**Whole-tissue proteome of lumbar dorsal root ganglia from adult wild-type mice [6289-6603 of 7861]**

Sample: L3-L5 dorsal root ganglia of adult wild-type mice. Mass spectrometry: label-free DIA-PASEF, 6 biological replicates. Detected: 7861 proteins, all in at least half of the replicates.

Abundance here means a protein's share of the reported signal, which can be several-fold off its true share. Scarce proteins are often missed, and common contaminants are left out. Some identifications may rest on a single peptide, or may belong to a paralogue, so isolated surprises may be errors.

High affinity cationic amino acid transporter 1 (Slc7a1)	11 ppm
Cyclin-dependent kinase 4 inhibitor D (Cdkn2d)	11 ppm
Matrix metalloproteinase-14 (Mmp14)	11 ppm
Lysine-specific demethylase 3B (Kdm3b)	11 ppm
CGG triplet repeat-binding protein 1 (Cggbp1)	11 ppm
DnaJ homolog subfamily C member 24 (Dnajc24)	11 ppm, found in 5 of 6
Sterol regulatory element-binding protein 2 (Srebf2)	10 ppm
NTF2-related export protein 2 (Nxt2)	10 ppm
Cytochrome P450 7B1 (Cyp7b1)	10 ppm, found in 5 of 6
StAR-related lipid transfer protein 4 (Stard4)	10 ppm, found in 5 of 6
E3 ubiquitin-protein ligase TRIM33 (Trim33)	10 ppm
Golgin subfamily A member 7B (GOLGA7B)	10 ppm, found in 5 of 6
Telomerase RNA component interacting RNase (Trir)	10 ppm, found in 5 of 6
Insulin-like growth factor 2 mRNA-binding protein 2 (Igf2bp2)	10 ppm
Tubulin alpha chain-like 3 (Tubal3)	10 ppm
Tetratricopeptide repeat protein 9C (Ttc9c)	10 ppm
G-protein coupled receptor-associated sorting protein 1 (Gprasp1)	10 ppm
RNA-binding protein 28 (Rbm28)	10 ppm
Dehydrogenase/reductase SDR family member 11 (Dhrs11)	10 ppm
Ubiquitin-conjugating enzyme E2 B (Ube2b)	10 ppm
Girdin (Ccdc88a)	10 ppm
Guanine nucleotide exchange factor for Rab-3A (Rab3il1)	10 ppm
Fasciculation and elongation protein zeta-1 (Fez1)	10 ppm
Proton-associated sugar transporter A (Slc45a1)	10 ppm
Sentrin-specific protease 8 (Senp8)	10 ppm, found in 5 of 6
Ubiquitin carboxyl-terminal hydrolase 38 (Usp38)	10 ppm
Peroxisome assembly protein 12 (Pex12)	10 ppm
GPN-loop GTPase 1 (Gpn1)	10 ppm
Ribosomal RNA small subunit methyltransferase NEP1 (Emg1)	10 ppm, found in 5 of 6
MIF4G domain-containing protein (Mif4gd)	10 ppm
Distal membrane-arm assembly complex protein 2 (Dmac2)	10 ppm
Atrophin-1 (Atn1)	10 ppm
Beta-chimaerin (Chn2)	10 ppm
Rho GTPase-activating protein 29 (Arhgap29)	10 ppm
Alpha-1,6-mannosylglycoprotein 6-beta-N-acetylglucosaminyltransferase A (Mgat5)	10 ppm
Mitogen-activated protein kinase 12 (Mapk12)	10 ppm
Rho-related GTP-binding protein RhoE (Rnd3)	10 ppm
Solute carrier family 25 member 36 (Slc25a36)	10 ppm
TBC1 domain family member 8B (Tbc1d8b)	10 ppm
EKC/KEOPS complex subunit GON7 (Gon7)	10 ppm, found in 5 of 6
1-phosphatidylinositol 4,5-bisphosphate phosphodiesterase gamma-2 (Plcg2)	10 ppm
Protein arginine N-methyltransferase 2 (Prmt2)	10 ppm
Signal transducer and activator of transcription 5B (Stat5b)	10 ppm
General transcription factor IIH subunit 4 (Gtf2h4)	10 ppm
Protein angel homolog 1 (Angel1)	10 ppm
AN1-type zinc finger protein 2B (Zfand2b)	10 ppm
Hamartin (Tsc1)	10 ppm
Gamma-taxilin (Txlng)	10 ppm
Bystin (Bysl)	10 ppm
Kinase suppressor of Ras 2 (Ksr2)	10 ppm, found in 5 of 6
N-alpha-acetyltransferase 16, NatA auxiliary subunit (Naa16)	10 ppm
Deoxyribose-phosphate aldolase (Dera)	10 ppm
Protein SCAI (Scai)	10 ppm
BRCA2 and CDKN1A-interacting protein (Bccip)	10 ppm
Ataxin-3 (Atxn3)	10 ppm
Ras/Rap GTPase-activating protein SynGAP (Syngap1)	10 ppm, found in 3 of 6
Required for excision 1-B domain-containing protein (Rex1bd)	10 ppm
cAMP-dependent protein kinase catalytic subunit PRKX (Prkx)	10 ppm
Arf-GAP with SH3 domain, ANK repeat and PH domain-containing protein 2 (Asap2)	10 ppm
Dual specificity protein phosphatase 14 (Dusp14)	10 ppm
Zinc finger CCHC domain-containing protein 24 (Zcchc24)	10 ppm
Myocardin-related transcription factor B (Mrtfb)	10 ppm
Glycerol-3-phosphate acyltransferase 4 (Gpat4)	10 ppm
Leucine zipper putative tumor suppressor 2 (Lzts2)	10 ppm
1-acyl-sn-glycerol-3-phosphate acyltransferase beta (Agpat2)	10 ppm
tRNA (uracil-5-)-methyltransferase homolog A (Trmt2a)	10 ppm
Phosphatidylinositol 4,5-bisphosphate 3-kinase catalytic subunit delta isoform (Pik3cd)	10 ppm
Tripartite motif-containing protein 26 (Trim26)	10 ppm
Bromodomain-containing protein 2 (Brd2)	10 ppm
Probable ATP-dependent RNA helicase DDX27 (Ddx27)	10 ppm
ATP-dependent DNA helicase DDX31 (Ddx31)	10 ppm
Glycophorin-C (Gypc)	10 ppm
Septin-1 (Septin1/Septin4/Septin5)	10 ppm, found in 3 of 6
Phospholipid phosphatase-related protein type 2 (Plppr2)	10 ppm, found in 5 of 6
Nuclear transcription factor Y subunit gamma (Nfyc)	10 ppm
SEC14-like protein 1 (Sec14l1)	10 ppm, found in 5 of 6
ADP-ribose glycohydrolase OARD1 (Oard1)	10 ppm
DGAT1/2-independent enzyme synthesizing storage lipids (Tmem68)	10 ppm
Transcription factor Sp1 (Sp1)	10 ppm, found in 4 of 6
PHD finger protein 6 (Phf6)	10 ppm
Equilibrative nucleoside transporter 3 (Slc29a3)	10 ppm, found in 5 of 6
Rab9 effector protein with kelch motifs (Rabepk)	10 ppm
Zinc finger FYVE domain-containing protein 21 (Zfyve21)	10 ppm
EMILIN-3 (Emilin3)	10 ppm
Pre-mRNA-processing factor 40 homolog B (Prpf40b)	10 ppm
Nuclear receptor coactivator 2 (Ncoa2)	10 ppm
Beta-catenin-interacting protein 1 (Ctnnbip1)	10 ppm
Regulation of nuclear pre-mRNA domain-containing protein 2 (Rprd2)	10 ppm
Amyloid beta precursor like protein 1 (Aplp1)	10 ppm
Multiple myeloma tumor-associated protein 2 homolog (Mmtag2)	10 ppm
Pantothenate kinase 2, mitochondrial (Pank2)	10 ppm
Bone morphogenetic protein receptor type-1A (Bmpr1a)	10 ppm
GPALPP motifs-containing protein 1 (Gpalpp1)	10 ppm, found in 5 of 6
Acyl-coenzyme A thioesterase 6 (Acot6)	10 ppm
Phospholipase B-like 1 (Plbd1)	10 ppm
Calsyntenin-3 (Clstn3)	10 ppm
Transmembrane protein 59 (Tmem59)	10 ppm
Intraflagellar transport protein 27 homolog (Ift27)	9.9 ppm
Mitochondrial glutathione transporter SLC25A40 (Slc25a40)	9.9 ppm
G patch domain-containing protein 11 (Gpatch11)	9.9 ppm
Death-associated protein kinase 2 (Dapk2)	9.9 ppm
LYR motif-containing protein 1 (Lyrm1)	9.9 ppm
Adhesion G protein-coupled receptor E5 (Adgre5)	9.9 ppm
Protein YIF1A (Yif1a)	9.9 ppm, found in 5 of 6
Prolyl 4-hydroxylase subunit alpha-2 (P4ha2)	9.9 ppm
TAF6-like RNA polymerase II p300/CBP-associated factor-associated factor 65 kDa subunit 6L (Taf6l)	9.9 ppm
Serine/threonine-protein kinase D1 (Prkd1)	9.9 ppm
Upstream stimulatory factor 2 (Usf2)	9.9 ppm
Capping protein-inhibiting regulator of actin dynamics (Cracd)	9.9 ppm
Voltage-dependent N-type calcium channel subunit alpha-1B (Cacna1b)	9.9 ppm
PDZ domain-containing protein 11 (Pdzd11)	9.9 ppm
Alpha-1,3-mannosyl-glycoprotein 2-beta-N-acetylglucosaminyltransferase (Mgat1)	9.9 ppm
Ribosomal protein S6 kinase beta-2 (Rps6kb2)	9.9 ppm, found in 5 of 6
Divergent protein kinase domain 2A (Dipk2a)	9.9 ppm
Transmembrane protein 135 (Tmem135)	9.9 ppm
E3 ubiquitin-protein ligase TRIM17 (Trim17)	9.9 ppm, found in 3 of 6
Kinase suppressor of Ras 1 (Ksr1)	9.9 ppm
Tumor necrosis factor alpha-induced protein 8 (Tnfaip8)	9.9 ppm
Negative elongation factor E (Nelfe)	9.9 ppm
Mediator of RNA polymerase II transcription subunit 17 (Med17)	9.9 ppm
Leucine-rich repeat transmembrane neuronal protein 1 (Lrrtm1)	9.9 ppm
2-(3-amino-3-carboxypropyl)histidine synthase subunit 1 (Dph1)	9.8 ppm
Transcriptional repressor NF-X1 (Nfx1)	9.8 ppm
Synaptoporin (Synpr)	9.8 ppm
Dimethyladenosine transferase (Dimt1)	9.8 ppm
Tetratricopeptide repeat protein 33 (Ttc33)	9.8 ppm
Apolipoprotein C-I (Apoc1)	9.8 ppm, found in 5 of 6
Lysosomal-trafficking regulator (Lyst)	9.8 ppm
Histone acetyltransferase KAT7 (Kat7)	9.8 ppm
Death-associated protein kinase 1 (Dapk1)	9.8 ppm
Mediator of RNA polymerase II transcription subunit 24 (Med24)	9.8 ppm
E3 ubiquitin-protein ligase XIAP (Xiap)	9.8 ppm
Ubiquilin-4 (Ubqln4)	9.8 ppm
Cytosolic phospholipase A2 (Pla2g4a)	9.8 ppm
Tyrosine-protein kinase ABL2 (Abl2)	9.8 ppm
Ribosomal RNA-processing protein 8 (Rrp8)	9.8 ppm, found in 5 of 6
Lymphocyte antigen 6H (Ly6h)	9.7 ppm
ATP-dependent DNA helicase Q1 (Recql)	9.7 ppm, found in 4 of 6
CDK-activating kinase assembly factor MAT1 (Mnat1)	9.7 ppm
Sodium/hydrogen exchanger 7 (Slc9a7)	9.7 ppm
Negative elongation factor A (Nelfa)	9.7 ppm
CMP-N-acetylneuraminate-beta-galactosamide-alpha-2,3-sialyltransferase 4 (St3gal4)	9.7 ppm
Sialin (Slc17a5)	9.7 ppm
MAGUK p55 subfamily member 7 (Mpp7)	9.7 ppm
RNA-binding protein NOB1 (Nob1)	9.7 ppm, found in 5 of 6
Probable proline--tRNA ligase, mitochondrial (Pars2)	9.7 ppm
Peroxisomal ATPase PEX1 (Pex1)	9.7 ppm
Polypeptide N-acetylgalactosaminyltransferase 13 (Galnt13)	9.7 ppm
Sterol regulatory element-binding protein cleavage-activating protein (Scap)	9.7 ppm
PTB-containing, cubilin and LRP1-interacting protein (Pid1)	9.7 ppm, found in 5 of 6
Anaphase-promoting complex subunit 10 (Anapc10)	9.7 ppm, found in 5 of 6
H(+)/Cl(-) exchange transporter 5 (Clcn5)	9.7 ppm
Diacylglycerol lipase-beta (Daglb)	9.7 ppm
PiggyBac transposable element-derived protein 5 (Pgbd5)	9.7 ppm
Tetraspanin-6 (Tspan6)	9.7 ppm, found in 5 of 6
Carboxylesterase 1D (Ces1d)	9.7 ppm
Forkhead box protein K1 (Foxk1)	9.7 ppm
Single-pass membrane and coiled-coil domain-containing protein 3 (Smco3)	9.7 ppm
Transcriptional repressor p66 alpha (Gatad2a)	9.7 ppm
Serine/threonine-protein kinase STK11 (Stk11)	9.7 ppm
Protein sidekick-1 (Sdk1)	9.7 ppm
Xyloside xylosyltransferase 1 (Xxylt1)	9.7 ppm
Probable C-mannosyltransferase DPY19L4 (Dpy19l4)	9.7 ppm
Vacuolar fusion protein MON1 homolog A (Mon1a)	9.7 ppm
Frizzled-2 (Fzd2/Fzd7)	9.6 ppm
Peptidyl-prolyl cis-trans isomerase FKBP14 (Fkbp14)	9.6 ppm, found in 5 of 6
Pro-interleukin-16 (Il16)	9.6 ppm
TELO2-interacting protein 2 (Tti2)	9.6 ppm, found in 5 of 6
Protein-tyrosine sulfotransferase 1 (Tpst1)	9.6 ppm
TRAF-interacting protein with FHA domain-containing protein A (Tifa)	9.6 ppm
Protein spire homolog 2 (Spire2)	9.6 ppm
Ttc30b	9.6 ppm
Ubiquitin thioesterase otulin (Otulin)	9.6 ppm
Protein AMN1 homolog (Amn1)	9.6 ppm
C-type lectin domain family 1 member A (Clec1a)	9.6 ppm
Rab-3A-interacting protein (Rab3ip)	9.6 ppm
Zinc transporter 6 (Slc30a6)	9.6 ppm
Serine/threonine-protein kinase VRK3 (Vrk3)	9.6 ppm
BET1-like protein (Bet1l)	9.6 ppm
Segment polarity protein dishevelled homolog DVL-2 (Dvl2/Dvl3)	9.5 ppm
TGF-beta-activated kinase 1 and MAP3K7-binding protein 3 (Tab3)	9.5 ppm
U5 small nuclear ribonucleoprotein TSSC4 (Tssc4)	9.5 ppm
Mediator of RNA polymerase II transcription subunit 25 (Med25)	9.5 ppm
E3 ubiquitin-protein ligase MIB2 (Mib2)	9.5 ppm
ADP-ribosylation factor-like protein 10 (Arl10)	9.5 ppm
BRCA1-associated RING domain protein 1 (Bard1)	9.5 ppm, found in 5 of 6
U3 small nucleolar RNA-associated protein 4 homolog (Utp4)	9.5 ppm
Selenoprotein N (Selenon)	9.5 ppm
Acyl-CoA synthetase short-chain family member 3, mitochondrial (Acss3)	9.5 ppm
Thrombospondin type-1 domain-containing protein 4 (Thsd4)	9.5 ppm
Phenazine biosynthesis-like domain-containing protein 2 (Pbld2)	9.5 ppm
Bromodomain-containing protein 9 (Brd9)	9.5 ppm, found in 5 of 6
Pre-mRNA-processing factor 17 (Cdc40)	9.5 ppm
Oxidoreductase NAD-binding domain-containing protein 1 (Oxnad1)	9.4 ppm
Polyphosphoinositide phosphatase (Fig4)	9.4 ppm
Zinc finger protein 330 (Znf330)	9.4 ppm
Leucine-rich repeat flightless-interacting protein 1 (Lrrfip1)	9.4 ppm
Zinc finger CCHC domain-containing protein 8 (Zcchc8)	9.4 ppm
SUN domain-containing ossification factor (Suco)	9.4 ppm
Prolyl 3-hydroxylase 1 (P3h1)	9.4 ppm
Tumor necrosis factor receptor type 1-associated DEATH domain protein (Tradd)	9.4 ppm
Scavenger receptor class F member 2 (Scarf2)	9.4 ppm, found in 5 of 6
Carboxypeptidase B2 (Cpb2)	9.4 ppm
E3 ubiquitin-protein ligase HECW2 (Hecw2)	9.4 ppm
Transforming growth factor beta-1-induced transcript 1 protein (Tgfb1i1)	9.4 ppm
HSPB1-associated protein 1 (Hspbap1)	9.4 ppm
Cytosolic iron-sulfur assembly component 2A (Ciao2a)	9.4 ppm
TP53-regulated inhibitor of apoptosis 1 (Triap1)	9.4 ppm
Tyrosine-protein kinase Mer (Mertk)	9.4 ppm, found in 5 of 6
Wilms tumor protein 1-interacting protein (Wtip)	9.4 ppm
Transcription elongation factor, mitochondrial (Tefm)	9.4 ppm
WW domain-binding protein 4 (Wbp4)	9.4 ppm
Spliceosome-associated protein CWC27 homolog (Cwc27)	9.4 ppm
Phosphatase and actin regulator 4 (Phactr4)	9.4 ppm
Polypeptide N-acetylgalactosaminyltransferase 16 (Galnt16)	9.4 ppm
Ecto-NOX disulfide-thiol exchanger 1 (Enox1)	9.4 ppm, found in 5 of 6
Ly-6/neurotoxin-like protein 1 (Lynx1)	9.4 ppm
Dual specificity calcium/calmodulin-dependent 3',5'-cyclic nucleotide phosphodiesterase 1B (Pde1b)	9.4 ppm
Adenomatous polyposis coli protein 2 (Apc2)	9.4 ppm
Solute carrier family 22 member 17 (Slc22a17)	9.3 ppm
U6 snRNA-associated Sm-like protein LSm1 (Lsm1)	9.3 ppm
CUGBP Elav-like family member 4 (Celf4/Celf6)	9.3 ppm
WD repeat-containing protein 3 (Wdr3)	9.3 ppm, found in 5 of 6
Ribonucleoside-diphosphate reductase large subunit (Rrm1)	9.3 ppm
Replication factor C subunit 5 (Rfc5)	9.3 ppm
R3H domain-containing protein 2 (R3hdm2)	9.3 ppm
Interferon-induced very large GTPase 1 (Gvin1)	9.3 ppm
Recombining binding protein suppressor of hairless (Rbpj)	9.3 ppm
B-cell CLL/lymphoma 7 protein family member C (Bcl7c)	9.3 ppm
Suppressor of SWI4 1 homolog (Ppan)	9.3 ppm
Testican-1 (Spock1)	9.3 ppm
Putative large ribosomal subunit protein eL32' (Rpl32-ps)	9.3 ppm, found in 5 of 6
Heat shock protein beta-6 (Hspb6)	9.3 ppm
Actin-like protein 6B (Actl6b)	9.3 ppm
Survival motor neuron protein (Smn1)	9.3 ppm, found in 5 of 6
Testis-specific Y-encoded-like protein 1 (Tspyl1)	9.3 ppm, found in 4 of 6
Dual specificity mitogen-activated protein kinase kinase 5 (Map2k5)	9.3 ppm
Protein sidekick-2 (Sdk2)	9.3 ppm
CXXC-type zinc finger protein 1 (Cxxc1)	9.3 ppm
Receptor-interacting serine/threonine-protein kinase 1 (Ripk1)	9.3 ppm
Histone-lysine N-methyltransferase SETDB1 (Setdb1)	9.3 ppm
Alpha-1,3-mannosyl-glycoprotein 4-beta-N-acetylglucosaminyltransferase B (Mgat4b)	9.3 ppm
E3 ubiquitin-protein ligase DZIP3 (Dzip3)	9.2 ppm
Leucine zipper putative tumor suppressor 1 (Lzts1)	9.2 ppm
BBSome complex member BBS4 (Bbs4)	9.2 ppm
MORC family CW-type zinc finger protein 3 (Morc3)	9.2 ppm
Calmodulin-binding transcription activator 1 (Camta1)	9.2 ppm
SH3 domain and tetratricopeptide repeat-containing protein 2 (Sh3tc2)	9.2 ppm
RNA-binding protein 5 (Rbm5)	9.2 ppm
Anillin (Anln)	9.2 ppm
Alpha-tubulin N-acetyltransferase 1 (Atat1)	9.2 ppm
LIM domain kinase 2 (Limk2)	9.2 ppm
Sphingosine 1-phosphate receptor 1 (S1pr1)	9.2 ppm
BLOC-2 complex member HPS6 (Hps6)	9.2 ppm
Krueppel-like factor 13 (Klf13)	9.2 ppm
TRPM8 channel-associated factor 2 (Tcaf2)	9.2 ppm
Platelet glycoprotein Ib beta chain (Gp1bb)	9.2 ppm
tRNA-specific adenosine deaminase 1 (Adat1)	9.2 ppm
Mitochondrial import inner membrane translocase subunit TIM14 (Dnajc19)	9.2 ppm, found in 5 of 6
DNA polymerase delta subunit 2 (Pold2)	9.2 ppm
Stomatin-like protein 1 (Stoml1)	9.2 ppm
Ras-related protein Rab-43 (Rab43)	9.2 ppm
Multiple epidermal growth factor-like domains protein 9 (Megf9)	9.2 ppm, found in 4 of 6
Arylamine N-acetyltransferase 2 (Nat2)	9.2 ppm
Thioredoxin-interacting protein (Txnip)	9.1 ppm
Serum amyloid P-component (Apcs)	9.1 ppm, found in 5 of 6
Lysosomal dipeptide transporter MFSD1 (Mfsd1)	9.1 ppm
Krev interaction trapped protein 1 (Krit1)	9.1 ppm
Ankyrin repeat domain-containing protein SOWAHC (Sowahc)	9.1 ppm
Bcl-2-related ovarian killer protein (Bok)	9.1 ppm, found in 5 of 6
VPS9 domain-containing protein 1 (Vps9d1)	9.1 ppm
Attractin (Atrn)	9.1 ppm
Transducin-like enhancer protein 3 (Tle3)	9.1 ppm
Mitochondrial glycine transporter (Slc25a38)	9.1 ppm
AT-rich interactive domain-containing protein 2 (Arid2)	9.1 ppm
Caspase-8 (Casp8)	9.1 ppm
Transmembrane protein 229B (TMEM229B)	9.1 ppm, found in 3 of 6
Metabotropic glycine receptor (Gpr158)	9.1 ppm
Mitochondrial translation release factor in rescue (Mtrfr)	9.1 ppm
Membrane protein MLC1 (Mlc1)	9.1 ppm
COMM domain-containing protein 8 (Commd8)	9.1 ppm, found in 4 of 6
Mediator of RNA polymerase II transcription subunit 4 (Med4)	9.1 ppm
Coiled-coil domain-containing protein 97 (Ccdc97)	9.1 ppm
Protocadherin gamma-A4 (Pcdhga4)	9.1 ppm, found in 5 of 6
DNA segment, Chr 6, Wayne State University 163, expressed (D6Wsu163e)	9 ppm
Large ribosomal subunit protein mL51 (Mrpl51)	9 ppm
Bridging integrator 3 (Bin3)	9 ppm, found in 5 of 6
Integrin beta-1-binding protein 1 (Itgb1bp1)	9 ppm
Filamin-A-interacting protein 1 (Filip1)	9 ppm
Mediator of RNA polymerase II transcription subunit 16 (Med16)	9 ppm, found in 5 of 6
Cardiolipin synthase (CMP-forming) (Crls1)	9 ppm
E3 ubiquitin-protein ligase ARIH2 (Arih2)	9 ppm
Stk19	9 ppm, found in 5 of 6
Zinc finger and BTB domain-containing protein 7A (Zbtb7a)	9 ppm
Scavenger receptor class A member 5 (Scara5)	9 ppm
Neutral amino acid transporter 9 (Slc38a9)	9 ppm
Ubiquitin-conjugating enzyme E2 S (Ube2s)	9 ppm
Acid-sensing ion channel 3 (Asic3)	9 ppm
AMP deaminase 1 (Ampd1)	9 ppm, found in 5 of 6
Sestrin-1 (Sesn1)	9 ppm, found in 5 of 6
RNA-binding protein 42 (Rbm42)	9 ppm
BLOC-2 complex member HPS5 (Hps5)	9 ppm
Docking protein 1 (Dok1)	9 ppm
Sterile alpha motif domain-containing protein 9-like (Samd9l)	9 ppm
CREB-regulated transcription coactivator 1 (Crtc1)	9 ppm
Breast cancer anti-estrogen resistance protein 1 (Bcar1)	9 ppm
E3 ubiquitin-protein ligase TRIM21 (Trim21)	9 ppm
Neutrophil gelatinase-associated lipocalin (Lcn2)	9 ppm
Plasma alpha-L-fucosidase (Fuca2)	9 ppm, found in 5 of 6
TLC domain-containing protein 1 (Tlcd1)	9 ppm, found in 5 of 6
Transmembrane protein 41B (Tmem41b)	9 ppm
tRNA (guanine-N(7)-)-methyltransferase (Mettl1)	9 ppm
Transmembrane and coiled-coil domains protein 2 (Tmcc2)	9 ppm, found in 5 of 6
Palmitoyltransferase ZDHHC7 (Zdhhc7)	9 ppm
Solute carrier family 15 member 4 (Slc15a4)	8.9 ppm